CE 15:1

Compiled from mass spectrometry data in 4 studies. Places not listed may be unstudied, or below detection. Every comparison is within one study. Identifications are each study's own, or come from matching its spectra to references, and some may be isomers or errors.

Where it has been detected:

blood serum (Bos taurus)  1 study
blood plasma (Homo sapiens)  1 study
inguinal adipose tissue (Mus musculus)  1 study
perigonadal adipose tissue (Mus musculus)  1 study
liver (Mus musculus)  1 study
liver tumor (Mus musculus)  1 study